**SSH2, Protein phosphatase Slingshot homolog 2 in Homo sapiens**

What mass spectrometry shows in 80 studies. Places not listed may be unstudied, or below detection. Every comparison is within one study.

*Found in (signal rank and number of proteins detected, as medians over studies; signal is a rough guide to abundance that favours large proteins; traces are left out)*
  Jurkat cells: rank 3000 of 8400 (3 studies, 1300 to 6400)
  OCI-Ly1 cells: rank 3100 of 7900 (1 study)
  iPSC-derived cortical neurons: rank 2400 of 4600 (1 study)
  cerebral organoids: rank 3100 of 7800 (1 study)
  D283 Med cells: rank 3500 of 9600 (1 study)
  BT-549 cells: rank 3100 of 7500 (1 study)
  JJN-3 cells: rank 3400 of 8400 (1 study)
  KBM-7 cells: rank 3200 of 7500 (1 study)
  NCI-H292 cells: rank 3000 of 6000 (1 study)
  skin-derived mast cells: rank 2500 of 4100 (1 study)
  colon organoids: rank 3500 of 7500 (1 study)
  induced neurons: rank 3700 of 7800 (2 studies, 3600 to 3800)
  MOLT-4 cells: rank 3000 of 5000 (1 study)
  NCI-H929 cells: rank 4000 of 8500 (1 study)
  NALM-6 cells: rank 4000 of 8100 (1 study)
  iPSC-derived neural cells: rank 4000 of 8300 (1 study)
  U1 cells (Homo sapiens with Human immunodeficiency virus 1): rank 3700 of 6400 (1 study)
  colon cancer cells: rank 3700 of 6100 (1 study)
  MAST109 cells: rank 4500 of 8700 (1 study)
  cortical organoids: rank 3800 of 6100 (1 study)
  SK-BR-3 cells: rank 3700 of 5700 (2 studies, 3600 to 3700)
  iPSC-derived neuronal cells: rank 4300 of 7600 (1 study)
  umbilical vein endothelial cells: rank 4100 of 6700 (1 study)
  iPSC-derived retinal pigment epithelium: rank 4400 of 7600 (1 study)
  T47D cells: rank 3800 of 5600 (1 study)
  KCNR cells: rank 4800 of 8700 (1 study)
  COR-L24 cells: rank 4900 of 8500 (1 study)
  medulloblastoma: rank 4800 of 8200 (1 study)
  HaCaT cells: rank 4300 of 6600 (1 study)
  HEK293T cells: rank 4200 of 6300 (3 studies, 3200 to 4800)
  medulloblastoma tumor: rank 4900 of 8300 (1 study)
  Mast97 cells: rank 5000 of 8700 (1 study)
  T-ALL cells: rank 4700 of 7500 (1 study)
  lung endothelial cells: rank 5000 of 8500 (1 study)
  RC-K8 cells: rank 4800 of 7800 (1 study)
  prefrontal cortex: rank 5000 of 8500 (1 study)
  cultured breast cell line: rank 4600 of 6900 (1 study)
  MM.1S cells: rank 5000 of 8300 (1 study)
  kidney endothelial cells: rank 5100 of 8500 (1 study)
  HaCaT cells (Homo sapiens with Human alphaherpesvirus 1): rank 4500 of 6600 (1 study)
  cardiac endothelial cells: rank 5100 of 8400 (1 study)
  MEL202 R625G-DEG cells: rank 5000 of 7900 (1 study)
  iPSC-derived dopaminergic neurons: rank 5200 of 8800 (1 study)
  NCI-H1568 cells: rank 4800 of 7200 (1 study)
  prostate cancer cells: rank 5600 of 9600 (1 study)
  ARPE-19 cells: rank 5300 of 8300 (1 study)
  blood outgrowth endothelial cells: rank 5400 of 8300 (1 study)
  HEK293 cells: rank 5700 of 9000 (2 studies, 4800 to 6500)
  K562 cells: rank 5500 of 8200 (2 studies, 5400 to 5600)
  liver endothelial cells: rank 5600 of 8400 (1 study)
  MDA-MB-468 cells: rank 6400 of 11000 (1 study)
  brain endothelial cells: rank 5700 of 8500 (1 study)
  HUVEC: rank 5900 of 8500 (1 study)
  endothelial colony forming cells: rank 5800 of 8300 (1 study)
  embryoid bodies: rank 6100 of 9000 (1 study)
  SH-SY5Y cells: rank 6200 of 9400 (3 studies, 5500 to 6400)
  embryonic stem cells: rank 6100 of 9000 (1 study)
  aortic endothelial cells: rank 6000 of 8600 (1 study)
  MDA-MB-231 cells: rank 6300 of 9500 (2 studies, 6100 to 6500)
  SK-MEL-28 cells: rank 6800 of 11000 (1 study)
  foreskin fibroblasts: rank 6200 of 9000 (1 study)
  lymphoma cell lines: rank 6300 of 9100 (1 study)
  induced pluripotent stem cells: rank 6600 of 9600 (1 study)
  HCT116 cells: rank 7500 of 11000 (1 study)

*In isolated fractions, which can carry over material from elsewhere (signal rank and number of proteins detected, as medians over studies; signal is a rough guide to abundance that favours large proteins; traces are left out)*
  THP-1 cells, culture medium: rank 440 of 2000 (1 study)
  T47D cells, mitochondria: rank 620 of 2100 (1 study)

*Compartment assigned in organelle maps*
  actin cytoskeleton: HEK293 cells
  plasma membrane: iNeurons

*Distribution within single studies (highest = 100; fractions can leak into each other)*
  haematopoietic and lymphoid cancer cell lines 100, endometrium cancer cell lines 76, biliary tract cancer cell lines 69, kidney cancer cell lines 67, down to thyroid cancer cells 28
  SK-BR-3 cells 100, HCC1187 cells 96, HCC1954 cells 96, HCC70 cells 84, down to HCC1569 cells 57
  Jurkat cells 100, HEK293T cells 42, CAL-33 cells 36, SK-N-AS cells 25
  fractions of HEK293T cells: microsomes 100, REEP5-positive ER membrane vesicles 43, whole 30

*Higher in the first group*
  human acute myeloid leukaemia cells | TGS1 knockdown vs control shRNA | 1.7x (n=3)
  10-week cortical organoids differentiated from human induced pluripotent stem cells vs human induced pluripotent stem cells (UCLiOO017-A-1 line) | cortical organoids (IDMA medium) vs undifferentiated iPSCs | 2.8x (n=3)
  cultured human cells | FBL knockdown vs scrambled control, 96 h | 1.8x (n=3)
  proliferative early-passage human IMR90 lung fibroblasts | DMAG-17 (3 days) vs untreated | 1.6x (n=3)
  human hiPSC-derived Ngn2-induced neurons vs human hiPSCs | Ngn2-induced neurons (18 days) vs hiPSCs | 13x (n=2)
  H9 human embryonic stem cells differentiating into induced neurons by NGN2 induction | day 1 vs day 0 of neuronal differentiation | 1.4x (n=2)
  H9 human embryonic stem cells differentiating into induced neurons by NGN2 induction | day 2 vs day 0 of neuronal differentiation | 1.6x (n=2)
  H9 human embryonic stem cells differentiating into induced neurons by NGN2 induction | day 4 vs day 0 of neuronal differentiation | 1.5x (n=2)
  H9 human embryonic stem cells differentiating into induced neurons by NGN2 induction | day 6 vs day 0 of neuronal differentiation | 1.6x (n=2); this study has 3 more such comparisons
  human iPSC-derived cells carrying doxycycline-inducible NGN2, cultured feeder-free | day 7 of neuronal induction vs undifferentiated iPSCs | 2x (n=3)
  human iPSC-derived cells carrying doxycycline-inducible NGN2, cultured feeder-free | day 14 of neuronal induction vs undifferentiated iPSCs | 1.8x (n=3)
  human KOLF2.1J iPSCs differentiated into neurons in culture | day 14 of neuronal differentiation vs undifferentiated iPSCs | 900x (n=5)
  human SEM B-cell acute lymphoblastic leukemia cells carrying an auxin-inducible degron on CTCF | CTCF degradation by IAA (48 h) vs untreated | 1.4x (n=3)
  human naive pluripotent stem cells differentiated in 2D culture toward trophectoderm | 2% DMSO vs N2B27 medium without DMSO | 1.6x
  human UM-Chor1 chordoma cells expressing Cas9 | TBXT-inhibiting DARPin D4 vs control DARPin E3_5, both with IGFBP3 knockout | 1.5x (n=3)

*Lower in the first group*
  human ASC/TERT1 adipose-derived mesenchymal stem cells carrying a control shRNA vector | osteogenic induction for 14 days vs growth medium (day 0), control shRNA cells | 1.7x (n=3)
  human Jurkat T cells | activation for 18 h vs unstimulated | 1.8x (n=3)
  human K029A melanoma cells | chronic BRAF-inhibitor resistant vs parental, both DMSO-treated | 1.9x (n=3)
  human NB1 neuroblastoma cells | ALKAL2 with lorlatinib vs ALKAL2 alone, 24 h | 1.6x (n=2)
  in vitro differentiated human SGBS adipocytes | 10 µM TBBPS vs DMSO (8 days) | 2.2x (n=4)
  culture supernatant of human THP-1 cells | TNF plus cycloheximide (24 h) vs before treatment | 3x (n=4)
  human U1 promonocytic cells latently infected with HIV-1 | DON vs untreated | 1.6x (n=3)
  human U1 promonocytic cells latently infected with HIV-1 | DON plus prostratin vs untreated | 1.4x (n=3)
  human U937 promonocytic cells | prostratin vs untreated | 1.5x (n=3)
  human U937 promonocytic cells | DON vs untreated | 1.6x (n=3)
  human U937 promonocytic cells | DON plus prostratin vs untreated | 1.8x (n=3)

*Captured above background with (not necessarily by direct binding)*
  streptavidin pull-downs of APEX2-labelled proteins from human HEK293T cells expressing APEX2 fusion constructs | wild-type ZFP36L1-APEX2 pull-down vs GFP-APEX2 control | 2.4x (n=3)
  anti-AAK1 immunoprecipitates from human hTERT RPE1 cells | anti-AAK1 IP from wild-type vs AAK1 knockout cells | 4.9x (n=4)

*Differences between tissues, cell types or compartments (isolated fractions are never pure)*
  Homo sapiens CD4+ T cells | nucleus vs cytosol, resting cells | 2.2x lower (n=3)
  Homo sapiens CD4+ T cells | membrane/organelle fraction vs cytosol, resting cells | 2.4x lower (n=3)
  human HEK293T cells expressing cleavable epitope-tagged REEP5 | microsomes vs cell lysate | 2.4x higher (n=3)

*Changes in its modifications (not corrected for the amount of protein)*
  S1070 phosphorylation (Q76I76): human BT-474 cells | 10% serum (10 min) vs untreated | 16x higher (n=4)
  S1217 phosphorylation (Q76I76): human pluripotent stem cells differentiating into cerebral organoids | 8 days vs 0 min of differentiation | 1.3x higher (n=4)
  S1259 phosphorylation (Q76I76): human pluripotent stem cells differentiating into cerebral organoids | 8 days vs 0 min of differentiation | 1.4x higher (n=4)
  S1283 phosphorylation (Q76I76): human ML-1 cells | 10% serum (10 min) vs untreated | 4.8x higher (n=4)
  S1297 phosphorylation (Q76I76): washed blood platelets from healthy adult volunteers | CRP-XL (10 µg/ml, 5 min) vs resting | 2.7x higher (n=5)
  S36 phosphorylation (Q76I76): human BT-474 cells | 10% serum (10 min) vs untreated | 3.3x higher (n=4)
  S36 phosphorylation (Q76I76): human ML-1 cells | 10% serum (10 min) vs untreated | 2.5x higher (n=4)
  S36 phosphorylation (Q76I76): human OVCAR5 ovarian cancer cells | cisplatin for 24 h vs untreated, V5 control cells | quantified only in V5 untreated (n=4)
  S459 phosphorylation (Q76I76): human ML-1 cells | 10% serum (10 min) vs untreated | 72x higher (n=4)
  S461 phosphorylation (Q76I76): human 59M ovarian cancer cells | CT45 siRNA vs control siRNA, untreated | 2.1x lower (n=4)
  S466 phosphorylation (Q76I76): human OVCAR5 ovarian cancer cells | cisplatin for 24 h vs untreated, V5-CT45 cells | 4.7x higher (n=4)
  S487 phosphorylation (Q76I76): human BL-2 Burkitt lymphoma cells | 30 min anti-IgM stimulation vs unstimulated, both with DMSO solvent | 1.4x lower (n=2)
  S487 phosphorylation (Q76I76): washed blood platelets from healthy adult volunteers | CRP-XL (10 µg/ml, 5 min) vs resting | 1.5x lower (n=5)
  S487 phosphorylation (Q76I76): human cardiac myocytes (HCM) in culture | 10% serum (10 min) vs untreated | 7.8x lower (n=4)
  S487 phosphorylation (Q76I76): human HepG2 cells | 10% serum (10 min) vs untreated | 16x lower (n=4)
  S487 phosphorylation (Q76I76): human Jurkat T cells | activation for 6 h vs unstimulated | 1.5x lower (n=3)
  S487 phosphorylation (Q76I76): human ML-1 cells | 10% serum (10 min) vs untreated | 48x lower (n=4)
  S487 phosphorylation (Q76I76): human RPE-1 retinal pigment epithelial cells | DYRK1A(WT)-SFB overexpression vs parental | 1.6x higher (n=4)
  S487 phosphorylation (Q76I76): human RPE-1 retinal pigment epithelial cells | kinase-dead DYRK1A(K188R)-SFB vs wild-type DYRK1A-SFB overexpression | 1.5x lower (n=4)
  S487 phosphorylation (Q76I76): human skin-derived mast cells cultured from skin | SCF (30 min) vs untreated | 2.3x lower (n=3)
  S487 phosphorylation (Q76I76): human skin-derived mast cells cultured from foreskin tissue | SCF (30 min) vs untreated | 2.3x lower (n=3)
  S487 phosphorylation (Q76I76): human pluripotent stem cells differentiating into cerebral organoids | 8 days vs 0 min of differentiation | 1.5x higher (n=4)
  S784 phosphorylation (Q76I76): human HaCaT cells | 10% serum (10 min) vs untreated | 7.5x higher (n=4)
  S784 phosphorylation (Q76I76): human HCT116 cells | Salmonella infection (30 min) vs uninfected | 2.1x higher (n=3)
  S784 phosphorylation (Q76I76): human HCT116 cells | Salmonella infection (2 h) vs uninfected | 1.6x higher (n=3)
  S784 phosphorylation (Q76I76): human Jurkat T cells | activation for 18 h vs unstimulated | 3.3x higher (n=3)
  S809 phosphorylation (Q76I76): human BL-2 Burkitt lymphoma cells | 30 min anti-IgM stimulation vs unstimulated, both with DMSO solvent | 1.6x lower (n=2)
  T1422 phosphorylation (Q76I76): human ML-1 cells | 10% serum (10 min) vs untreated | 2.4x lower (n=4)
  T1422 phosphorylation (Q76I76): human RPE-1 retinal pigment epithelial cells | DYRK1A(WT)-SFB overexpression vs parental | 1.4x higher (n=4)
  T1422 phosphorylation (Q76I76): human RPE-1 retinal pigment epithelial cells | kinase-dead DYRK1A(K188R)-SFB vs wild-type DYRK1A-SFB overexpression | 1.4x lower (n=4)
  T1422 phosphorylation (Q76I76): human U251 glioblastoma cells | 10 µM L41 (72 h) vs untreated | 1.7x higher (n=4)
  T779 phosphorylation (Q76I76): human BL-2 Burkitt lymphoma cells | 30 min anti-IgM stimulation vs unstimulated, both with DMSO solvent | 1.6x lower (n=2)
  T779 phosphorylation (Q76I76): human PANC-1 pancreatic carcinoma cells | vvDD-IL2 vaccinia virus infection vs mock | 1.4x lower (n=4)
  T795 phosphorylation (Q76I76): human BL-2 Burkitt lymphoma cells | 30 min anti-IgM stimulation vs unstimulated, both with DMSO solvent | 1.4x lower (n=2)
  T795 phosphorylation (Q76I76): human DLD-1 cells | 10% serum (10 min) vs untreated | 2.3x lower (n=4)
  T795 phosphorylation (Q76I76): human HaCaT cells | 10% serum (10 min) vs untreated | 1.9x lower (n=4)
  T870 phosphorylation (Q76I76): human SU-DHL-4 cells | additional 10% serum (10 min) vs untreated | 2.8x lower (n=4)